Slamf7 (SLAM family member 7) in Mus musculus

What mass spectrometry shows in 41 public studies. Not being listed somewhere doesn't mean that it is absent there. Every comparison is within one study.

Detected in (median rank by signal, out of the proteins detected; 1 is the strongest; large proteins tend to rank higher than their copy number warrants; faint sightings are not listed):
  natural killer cells: no. 1400 of 4600 (1 study)
  bone marrow pro/pre-B cells: no. 1400 of 4200 (1 study)
  bronchoalveolar lavage fluid: no. 690 of 1100 (1 study)
  T-cell blasts: no. 1900 of 4100 (1 study)
  cytotoxic T cells: no. 2500 of 6600 (5 studies, 2300 to 3100)
  Th17 cells: no. 2600 of 6000 (1 study)
  CD8+ T cells: no. 2800 of 6800 (10 studies, middle half 2100 to 3600)
  activated B cells: no. 3100 of 7800 (2 studies, 2400 to 3700)
  T cells: no. 3200 of 7400 (1 study)
  Th2 cells: no. 3300 of 7200 (1 study)
  lymph node T cells: no. 3600 of 7000 (1 study)
  spinal cord macrophages: no. 4200 of 8400 (1 study)
  bone marrow-derived macrophages: no. 3700 of 6300 (2 studies, 3100 to 4200)
  spleen: no. 5200 of 8600 (2 studies, 5200 to 5300)
  B cells: no. 4900 of 7500 (1 study)
  CD4+ T cells: no. 5100 of 7500 (2 studies, 4800 to 5400)

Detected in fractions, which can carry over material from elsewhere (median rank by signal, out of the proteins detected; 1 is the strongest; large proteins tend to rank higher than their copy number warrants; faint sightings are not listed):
  T-cell blasts, exosomes: no. 320 of 3500 (1 study)
  T-cell blasts, T-cell immunological synaptosomes: no. 650 of 3300 (1 study)

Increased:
  LPS + IL-4 stimulation vs naive, in primary B cells from mouse lymph nodes, activated in culture: 7.4-fold (n=3)
  activated vs naive, in primary B cells from mouse lymph nodes: 5.9-fold (n=3)
  LPS and IL-4 (24 h) vs naive, in CD19+ B cells sorted from lymph nodes of adult C57BL/6 mice: 6.1-fold (n=3)
  anti-CD40 (40 h) vs naive, in B cells purified from lymph nodes of adult C57BL/6 mice: 3.5-fold (n=3)
  anti-CD40 + IL-4 (40 h) vs naive, in B cells purified from lymph nodes of adult C57BL/6 mice: 9.6-fold (n=3)
  anti-IgM (40 h) vs naive, in B cells purified from lymph nodes of adult C57BL/6 mice: 3-fold (n=3)
  anti-IgM + anti-CD40 (40 h) vs naive, in B cells purified from lymph nodes of adult C57BL/6 mice: 4.7-fold (n=3); this study has 2 more such comparisons
  Compound 27 Elovl1 inhibitor (7 days) vs vehicle, in membrane fraction of bone marrow cells from INR leukemic mice co-cultured with bone marrow endothelial cells: 5.1-fold (n=3)
  LPS (24 h) vs untreated, wild type, in bone marrow-derived macrophages from mice: 4.4-fold (n=3)
  LPS (48 h) vs untreated, wild type, in bone marrow-derived macrophages from mice: 3-fold (n=3)
  LPS (10 ng/ml, 24 h) vs untreated, in bone marrow-derived macrophages differentiated in vitro with M-CSF from C57BL/6J mice: 3.1-fold (n=4)
  CD3/CD28 activation for 24 h vs non-stimulated, empty vector, in primary CD4+ T cells from mice transduced with an empty vector: 2.2-fold (n=4)
  CD3/CD28 activation for 48 h vs non-stimulated, empty vector, in primary CD4+ T cells from mice transduced with an empty vector: 3.2-fold (n=4)
  CD3/CD28 stimulation for 48 h vs not stimulated, Foxk1 knockout, in CD8+ T cells from wild-type mice: quantified only in KO 48 h (n=4)
  4.5 h anti-CD3 restimulation vs IL-2 only, Usp30 knockout, in in vitro activated cytotoxic T lymphocytes from mouse, maintained in IL-2: 2-fold (n=4)
  anti-CD3 restimulation (4.5 h) vs IL-2 maintained unstimulated, both untreated, in mouse cytotoxic T lymphocytes (CD8+ effector T cells) expanded in culture: 1.5-fold (n=4)
  LPS (100 ng/ml, 24 h) vs untrained, in macrophages differentiated in culture from mouse Hoxb8 progenitors with M-CSF: 7.1-fold (n=4)
  poly(I:C) (10 µg/ml, 24 h) vs untrained, in macrophages differentiated in culture from mouse Hoxb8 progenitors with M-CSF: 6.7-fold (n=4)
  bafilomycin A1 vs mock, in MutuDC dendritic cell line from mouse: quantified only in BafA1 (n=3)
  IFN-γ activation vs resting, in phagosomes isolated from RAW264.7 mouse macrophages: quantified only in IFN-γ (n=3)

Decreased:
  LPS plus dexamethasone vs LPS alone (24 h), in bone marrow-derived macrophages differentiated in vitro with M-CSF from C57BL/6J mice: 3.4-fold (n=4)
  leukemia with heterozygous mutant IL7R vs control pro/pre-B cells, in sorted CD45-intermediate B220-intermediate IgM-negative pro- and pre-B cell precursors from bone marrow of mice: 2-fold (n=3)
  PD184352 (2 uM) vs no inhibitor, both GP33-stimulated for 24 h, in CD8 T cells sorted from lymph nodes of P14 TCR-transgenic mice after in vitro peptide stimulation: 2.5-fold (n=3)
  Usp30 knockout vs wild type, IL-2 maintained, in in vitro activated cytotoxic T lymphocytes from mouse, maintained in IL-2: 2.1-fold (n=4)
  Usp30 knockout vs wild type, both restimulated with anti-CD3 for 4.5 h plus cycloheximide, in in vitro activated cytotoxic T lymphocytes from mouse, maintained in IL-2: 2-fold (n=4)
  cycloheximide vs none, during 4.5 h anti-CD3 restimulation, wild type, in in vitro activated cytotoxic T lymphocytes from mouse, maintained in IL-2: 1.7-fold (n=4)
  cycloheximide vs none, during 4.5 h anti-CD3 restimulation, Usp30 knockout, in in vitro activated cytotoxic T lymphocytes from mouse, maintained in IL-2: 2.3-fold (n=4)
  medium from Atg7 knockout adipocytes vs medium from wild type adipocytes, both on high-fat diet, in medium conditioned for 24 h by gonadal white adipose tissue adipocytes from high-fat-diet-fed mice: 2.5-fold (n=4)

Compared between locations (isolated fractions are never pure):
  TIS vs parental cell lysate, in Mus musculus T-cell blasts: 27-fold higher (n=3)
  exosomes vs parental cell lysate, in Mus musculus T-cell blasts: 93-fold higher (n=3)
  TIS vs parental cell lysate, in Mus musculus T-cell blasts: 11-fold higher (n=3)
  exosomes vs parental cell lysate, in Mus musculus T-cell blasts: 24-fold higher (n=3)
  CD8+ vs CD4+ T-cell blast lysate, in Mus musculus T-cell blasts: 33-fold higher (n=3)